== Proteome of wild-type Desulfovibrio vulgaris Hildenborough biofilm [1-202 of 1617] ==

The study's focus was two surface adhesins, DVU1012 and DVU1545, at least one of which is needed for biofilm formation.

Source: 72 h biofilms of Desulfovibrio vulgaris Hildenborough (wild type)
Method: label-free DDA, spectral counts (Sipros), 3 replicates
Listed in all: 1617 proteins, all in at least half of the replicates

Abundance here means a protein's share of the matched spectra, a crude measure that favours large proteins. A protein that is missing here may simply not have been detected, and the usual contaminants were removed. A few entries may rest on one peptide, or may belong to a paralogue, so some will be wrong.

VIMSS206274, ApsA adenylyl-sulphate reductase, alpha subunit (TIGR); 1.5%
VIMSS208539, por pyruvate-ferredoxin oxidoreductase (TIGR); 1.5%
VIMSS207896, DVU2405 alcohol dehydrogenase, iron-containing (TIGR); 1.2%
VIMSS207447, groEL chaperonin, 60 kDa (TIGR); 0.92%
VIMSS206866, DVU1422 OmpA family protein (TIGR); 0.9%
VIMSS208430, tuf translation elongation factor Tu (TIGR); 0.84%
VIMSS206736, sat sulfate adenylyltransferase (TIGR); 0.79%
VIMSS209338, dsrA dissimilatory sulfite reductase alpha subunit (TIGR); 0.71%
VIMSS208912, zraP zinc resistance-associated protein (TIGR); 0.62%
VIMSS208439, rpoC DNA-directed RNA polymerase, beta prime subunit (TIGR); 0.62%
VIMSS408341, hysA periplasmic; 0.61%
VIMSS207298, ppsA phosphoenolpyruvate synthase, putative (TIGR); 0.59%
VIMSS209339, dvsB dissimilatory sulfite reductase beta subunit (TIGR); 0.57%
VIMSS208438, rpoB DNA-directed RNA polymerase, beta subunit (TIGR); 0.57%
VIMSS208547, DVU3033 iron-sulfur cluster-binding protein (TIGR); 0.56%
VIMSS207585, mrp MTH1175-like domain family protein (TIGR); 0.53%
VIMSS206225, DVU0799 conserved hypothetical protein (TIGR); 0.52%
VIMSS206619, aor aldehyde:ferredoxin oxidoreductase, tungsten-containing (TIGR); 0.52%
VIMSS206272, ApsB adenylylsulphate reductase, beta subunit (TIGR); 0.47%
VIMSS209446, infB translation initiation factor IF-2 (TIGR); 0.44%
VIMSS206238, dnaK dnaK protein (TIGR); 0.44%
VIMSS206204, atpA ATP synthase, F1 alpha subunit (TIGR); 0.44%
VIMSS206276, QmoB Quinone-interacting membrane-bound oxidoreductase (Shelley Haveman); 0.44%
VIMSS208543, pta phosphate acetyltransferase (TIGR); 0.43%
VIMSS208669, rpsA ribosomal protein S1 (TIGR); 0.41%
VIMSS208621, pal peptidoglycan-associated lipoprotein, putative (TIGR); 0.41%
VIMSS206202, atpD ATP synthase, F1 beta subunit (TIGR); 0.41%
VIMSS209186, DVU0253 oxidoreductase, FAD/iron-sulfur cluster-binding domain protein (TIGR); 0.4%
VIMSS209531, fdnG-1 formate dehydrogenase, alpha subunit, selenocysteine-containing (TIGR); 0.4%
VIMSS209102, DVU0169 oligopeptide/dipeptide ABC transporter, periplasmic oligopeptide/dipeptide-binding protein (TIGR); 0.39%
VIMSS208541, glcD glycolate oxidase, subunit GlcD (TIGR); 0.36%
VIMSS206446, DVU1012 hemolysin-type calcium-binding repeat protein (TIGR); 0.35%
VIMSS206742, fusA-1 translation elongation factor G (TIGR); 0.34%
VIMSS207402, adk adenylate kinase (TIGR); 0.33%
VIMSS408301, DVU0797 conserved hypothetical protein (TIGR); 0.33%
VIMSS209440, pnp polyribonucleotide nucleotidyltransferase (TIGR); 0.33%
VIMSS208494, leuA 2-isopropylmalate synthase (TIGR); 0.32%
VIMSS207299, pyc pyruvate carboxylase, putative (TIGR); 0.31%
VIMSS206820, ilvC ketol-acid reductoisomerase (TIGR); 0.3%
VIMSS207088, ppaC inorganic pyrophosphatase, manganese-dependent (TIGR); 0.3%
VIMSS207978, fdnG-2 formate dehydrogenase, alpha subunit, selenocysteine-containing (TIGR); 0.29%
VIMSS206278, DVU0851 hypothetical protein (TIGR); 0.28%
VIMSS206447, DVU1013 type I secretion outer membrane protein, TolC family (TIGR); 0.28%
VIMSS208706, roO rubredoxin-oxygen oxidoreductase (TIGR); 0.28%
VIMSS208734, nox pyridine nucleotide-disulfide oxidoreductase (TIGR); 0.27%
VIMSS208845, putA proline dehydrogenase/delta-1-pyrroline-5-carboxylate dehydrogenase (TIGR); 0.27%
VIMSS208544, ackA acetate kinase (TIGR); 0.27%
VIMSS206779, lon ATP-dependent protease La (TIGR); 0.26%
VIMSS209571, nrfA cytochrome c nitrite reductase, catalytic subunit NrfA, putative (Shelley Haveman); 0.26%
VIMSS206478, guaB inosine-5`-monophosphate dehydrogenase (TIGR); 0.26%
VIMSS207893, hdrA heterodisulfide reductase, A subunit (TIGR); 0.26%
VIMSS206301, tsf translation elongation factor Ts (TIGR); 0.25%
VIMSS208702, purL phosphoribosylformylglycinamidine synthase II (TIGR); 0.25%
VIMSS206770, rpsD ribosomal protein S4 (TIGR); 0.25%
VIMSS206118, DVU0694 qrcB quinone reductase complex, B subunit (Morgan Price); 0.24%
VIMSS209218, Protein-coding gene AhpF family protein/thioredoxin reductase (TIGR); 0.24%
VIMSS206094, DVU0671 conserved hypothetical protein (TIGR); 0.24%
VIMSS206275, QmoA Quinone-interacting membrane-bound oxidoreductase (Shelley Haveman); 0.23%
VIMSS207486, DVU2013 hybrid cluster protein (TIGR); 0.23%
VIMSS207942, metK S-adenosylmethionine synthetase (TIGR); 0.23%
VIMSS207340, clpB ATP-dependent Clp protease, ATP-binding subunit ClpB (TIGR); 0.23%
VIMSS209486, DVU0547 high-affinity branched chain amino acid ABC transporter, periplasmic branched chain amino acid-binding protein (TIGR); 0.23%
VIMSS208170, DVU2671 HDIG/HD/KH domain protein (TIGR); 0.22%
VIMSS206499, DVU1065 peptidyl-prolyl cis-trans isomerse domain protein (TIGR); 0.22%
VIMSS206524, alaS alanyl-tRNA synthetase (TIGR); 0.22%
VIMSS208435, rplA ribosomal protein L1 (TIGR); 0.22%
VIMSS206302, rpsB ribosomal protein S2 (TIGR); 0.21%
VIMSS206309, fusA translation elongation factor G, putative (TIGR); 0.21%
VIMSS209094, carB carbamoyl-phosphate synthase, large subunit (TIGR); 0.21%
VIMSS206137, DVU0712 amino acid ABC transporter, periplasmic-binding protein (TIGR); 0.21%
VIMSS208587, DVU3071 oxidoreductase, FAD/iron-sulfur cluster-binding domain protein (TIGR); 0.21%
VIMSS208907, DVU3379 ribonucleoside-diphosphate reductase (TIGR); 0.21%
VIMSS208437, rplL ribosomal protein L7/L12 (TIGR); 0.21%
VIMSS208929, DVU0003 gyrB DNA gyrase, B subunit (TIGR); 0.21%
VIMSS208546, DVU3032 conserved hypothetical protein (TIGR); 0.21%
VIMSS209629, katA catalase (TIGR); 0.21%
VIMSS206914, rpsA ribosomal protein S1, putative (TIGR); 0.21%
VIMSS207784, DVU2297 glycine/betaine/L-proline ABC transporter, periplasmic-binding protein (TIGR); 0.21%
VIMSS206745, rplC ribosomal protein L3 (TIGR); 0.2%
VIMSS206373, pep* metalloprotease, iron-related (Dmitry Rodionov); 0.2%
VIMSS206771, rpoA DNA-directed RNA polymerase, alpha subunit (TIGR); 0.2%
VIMSS209256, eno enolase (TIGR); 0.2%
VIMSS206776, tig trigger factor (TIGR); 0.2%
VIMSS208030, pheT phenylalanyl-tRNA synthetase, beta subunit (TIGR); 0.2%
VIMSS209448, nusA N utilization substance protein A (TIGR); 0.2%
VIMSS206913, htrA peptidase/PDZ domain protein (TIGR); 0.2%
VIMSS208436, rplJ ribosomal protein L10 (TIGR); 0.19%
VIMSS206748, rplB ribosomal protein L2 (TIGR); 0.19%
VIMSS208040, b0873 hybrid cluster protein (TIGR); 0.19%
VIMSS207551, DVU2077 conserved hypothetical protein (TIGR); 0.19%
VIMSS207786, proV glycine/betaine/L-proline ABC transporter, ATP binding protein (TIGR); 0.19%
VIMSS206396, fragments Glu/Leu/Phe/Val dehydrogenase family protein (TIGR); 0.19%
VIMSS208085, DVU2586 ABC transporter, ATP-binding protein (TIGR); 0.19%
VIMSS206477, guaA GMP synthase (TIGR); 0.18%
VIMSS207397, ileS isoleucyl-tRNA synthetase (TIGR); 0.18%
VIMSS206718, ftsH cell division protein FtsH (TIGR); 0.18%
VIMSS206070, DVU0650 chelatase, putative (TIGR); 0.18%
VIMSS209551, ahcY adenosylhomocysteinase (TIGR); 0.18%
VIMSS207861, Protein-coding gene outer membrane protein, OMP85 family (TIGR); 0.18%
VIMSS207024, rplY ribosomal protein L25 (TIGR); 0.17%
VIMSS207386, hysB periplasmic; 0.17%
VIMSS206454, DVU1020 HD domain/sensory box protein (TIGR); 0.17%
VIMSS206285, nirJ-1 radical SAM domain protein (TIGR); 0.17%
VIMSS206158, valS valyl-tRNA synthetase (TIGR); 0.17%
VIMSS207892, DVU2401 hydrogenase, iron-sulfur cluster-binding subunit, putative (TIGR); 0.16%
VIMSS208142, htpG heat shock protein HtpG (TIGR); 0.16%
VIMSS208704, rbO desulfoferrodoxin (TIGR); 0.16%
VIMSS206854, thiC thiamine biosynthesis protein ThiC (TIGR); 0.16%
VIMSS206252, secA preprotein translocase, SecA subunit (TIGR); 0.16%
VIMSS208035, thrS threonyl-tRNA synthetase (TIGR); 0.16%
VIMSS207709, DVU2225 acetyl-CoA carboxylase, carboxyl transferase, alpha/beta subunit (TIGR); 0.16%
VIMSS206751, rpsC ribosomal protein S3 (TIGR); 0.16%
VIMSS206985, DVU1537 lipoprotein, putative (TIGR); 0.16%
VIMSS208682, DVU3162 ABC transporter, periplasmic substrate-binding protein (TIGR); 0.16%
VIMSS206757, rplE ribosomal protein L5 (TIGR); 0.16%
VIMSS208550, DVU3035 methyl-accepting chemotaxis protein, putative (TIGR); 0.16%
VIMSS206889, DVU1445 flagellar hook-length control domain protein (TIGR); 0.16%
VIMSS207961, rnr ribonuclease R (TIGR); 0.16%
VIMSS208027, tkt transketolase (TIGR); 0.16%
VIMSS207685, b3011 alcohol dehydrogenase, iron-containing (TIGR); 0.15%
VIMSS208777, DVU3253 phenylacetate-coenzyme A ligase, putative (TIGR); 0.15%
VIMSS207891, DVU2400 hydrogenase, putative (TIGR); 0.15%
VIMSS209195, DVU0261 universal stress protein family (TIGR); 0.15%
VIMSS209397, DVU0461 predicted 3-dehydroquinate synthase (TIGR); 0.15%
VIMSS206108, hflK hflK protein, putative (TIGR); 0.15%
VIMSS207376, ugd UDP-glucose 6-dehydrogenase (TIGR); 0.15%
VIMSS207391, hynA-1 periplasmic; 0.15%
VIMSS206746, rplD ribosomal protein L4 (TIGR); 0.15%
VIMSS206730, DsrK Cytoplasmic, binds 2 [4Fe-4S] (Shelley Haveman); 0.15%
VIMSS208346, DVU2837 conserved hypothetical protein (TIGR); 0.15%
VIMSS209474, hmcB 40.1 kd protein in hmc operon (HmcB) (voordouw); 0.15%
VIMSS206411, b1200 DAK1 domain protein (TIGR); 0.15%
VIMSS408333, glpX fructose-1,6-bisphosphatase, class II (TIGR); 0.15%
VIMSS208894, aspS aspartyl-tRNA synthetase (TIGR); 0.15%
VIMSS206126, glcB malate synthase G (TIGR); 0.15%
VIMSS208542, DVU3028 iron-sulfur cluster-binding protein (TIGR); 0.15%
VIMSS209334, DVU0398 HMGL-like domain protein (TIGR); 0.15%
VIMSS207407, DVU1937 phosphonate ABC transporter, periplasmic phosphonate-binding protein, putative (TIGR); 0.14%
VIMSS207715, typA GTP-binding protein TypA (TIGR); 0.14%
VIMSS208563, asd aspartate-semialdehyde dehydrogenase (TIGR); 0.14%
VIMSS206160, cysG-1 uroporphyrinogen III synthase/methyltransferase (TIGR); 0.14%
VIMSS207528, metG methionyl-tRNA synthetase (TIGR); 0.14%
VIMSS207699, DVU2215 RNA-binding protein (TIGR); 0.14%
VIMSS209351, pepA cytosol aminopeptidase (TIGR); 0.14%
VIMSS207656, DVU2175 adenine specific DNA methyltransferase, putative (TIGR); 0.14%
VIMSS206697, glnN glutamine synthetase, type III (TIGR); 0.14%
VIMSS206366, DVU0935 methyl-accepting chemotaxis protein (TIGR); 0.14%
VIMSS209506, gap-1 glyceraldehyde 3-phosphate dehydrogenase (TIGR); 0.14%
VIMSS207421, DVU1951 indolepyruvate ferredoxin oxidoreductase, alpha subunit, putative (TIGR); 0.14%
VIMSS208725, purA adenylosuccinate synthetase (TIGR); 0.14%
VIMSS208413, pcnB2 HD domain protein (TIGR); 0.14%
VIMSS206638, ribAB 3,4-dihydroxy-2-butanone 4-phosphate synthase/GTP cyclohydrolase II (TIGR); 0.14%
VIMSS206642, glyA serine hydroxymethyltransferase (TIGR); 0.14%
VIMSS208015, rplM ribosomal protein L13 (TIGR); 0.14%
VIMSS208011, pyk pyruvate kinase (TIGR); 0.13%
VIMSS209322, glnH amino acid ABC transporter, periplasmic amino acid-binding protein (TIGR); 0.13%
VIMSS206809, DVU1368 rhodanese-like domain protein (TIGR); 0.13%
VIMSS208675, glmS glucosamine--fructose-6-phosphate aminotransferase (isomerizing) (TIGR); 0.13%
VIMSS206393, DVU0961 conserved hypothetical protein (TIGR); 0.13%
VIMSS206498, aco aconitate hydratase, putative (TIGR); 0.13%
VIMSS209396, DVU0460 predicted phospho-2-dehydro-3-deoxyheptonate aldolase (TIGR); 0.13%
VIMSS209103, DVU0170 methyl-accepting chemotaxis protein (TIGR); 0.13%
VIMSS207864, lysS lysyl-tRNA synthetase (TIGR); 0.13%
VIMSS206760, rplF ribosomal protein L6 (TIGR); 0.13%
VIMSS206216, mreB-1 rod shape-determining protein MreB (TIGR); 0.13%
VIMSS207339, ppiB-2 peptidyl-prolyl cis-trans isomerase B (TIGR); 0.13%
VIMSS207837, DVU2349 carbohydrate phosphorylase family protein (TIGR); 0.13%
VIMSS206530, argG argininosuccinate synthase (TIGR); 0.13%
VIMSS207710, accC acetyl-CoA carboxylase, biotin carboxylase, putative (TIGR); 0.13%
VIMSS208900, ilvD dihydroxy-acid dehydratase (TIGR); 0.13%
VIMSS208931, DVU0004 gyrA DNA gyrase, A subunit (TIGR); 0.13%
VIMSS206899, DVU1455 conserved hypothetical protein (TIGR); 0.13%
VIMSS208068, feoB ferrous iron transport protein B (TIGR); 0.13%
VIMSS208495, leuC 3-isopropylmalate dehydratase, large subunit, putative (TIGR); 0.13%
VIMSS207778, DVU2291 carbon monoxide-induced hydrogenase CooH, putative (TIGR); 0.13%
VIMSS208711, DVU3190 hypothetical protein (TIGR); 0.13%
VIMSS207465, ctpF cation-transporting ATPase, E1-E2 family (TIGR); 0.13%
VIMSS209475; 0.13%
VIMSS209065, DVU0133 hypothetical protein (TIGR); 0.13%
VIMSS207317, DVU1851 peptidase, M23/M37 family (TIGR); 0.12%
VIMSS208089, DVU2590 sensory box protein (TIGR); 0.12%
VIMSS207074, pyrG CTP synthase (TIGR); 0.12%
VIMSS207365, glyS glycyl-tRNA synthetase, beta subunit (TIGR); 0.12%
VIMSS408391, DVUA0145 conserved domain protein (TIGR); 0.12%
VIMSS208244, DVU2738 methyl-accepting chemotaxis protein (TIGR); 0.12%
VIMSS408349, cheA-3 chemotaxis protein CheA (TIGR); 0.12%
VIMSS206874, DVU1430 peptidase, M16 family (TIGR); 0.12%
VIMSS206667, tpX thiol peroxidase (TIGR); 0.12%
VIMSS207997, ftsA cell division protein FtsA (TIGR); 0.12%
VIMSS209535, mcpD methyl-accepting chemotaxis protein (TIGR); 0.12%
VIMSS207823, DVU2336 carboxyl-terminal protease (TIGR); 0.12%
VIMSS208016, rpsI ribosomal protein S9 (TIGR); 0.12%
VIMSS209552, DVU0608 methyl-accepting chemotaxis protein (TIGR); 0.12%
VIMSS209592, DVUA0132 CRISPR-associated protein, TM1801 family (TIGR); 0.12%
VIMSS206501, DVU1067 membrane protein, Bmp family (TIGR); 0.12%
VIMSS209398, DVU0462 chorismate mutase/prephenate dehydratase (TIGR); 0.12%
VIMSS207323, DVU1857 methyl-accepting chemotaxis protein (TIGR); 0.12%
VIMSS208282, dsrC dissimilatory sulfite reductase, gamma subunit (TIGR); 0.12%
VIMSS209406, trpB-2 tryptophan synthase, beta subunit (TIGR); 0.12%
VIMSS209106, phsA thiosulfate reductase (Shelley Haveman); 0.12%
VIMSS206740, rpsG ribosomal protein S7 (TIGR); 0.12%
VIMSS209401, trpE anthranilate synthase, component I (TIGR); 0.12%

Among the most abundant proteins are sulfate-reduction enzymes (sulfate adenylyltransferase, adenylylsulfate reductase ApsAB with QmoB, and dissimilatory sulfite reductase DsrA and DsrB), together with pyruvate-ferredoxin oxidoreductase, alcohol dehydrogenase, the chaperonin GroEL and elongation factor Tu. The hydrogenase and the formate dehydrogenases are detected at lower levels. The values are percentage shares of the total, not absolute amounts. The adhesin DVU1012 ranks fairly high, and DVU1013, a TolC-family type I secretion outer membrane protein, is encoded next to it. Because the material is a whole biofilm, cell-envelope proteins such as the OmpA-family protein and the peptidoglycan-associated lipoprotein appear alongside cytoplasmic ones.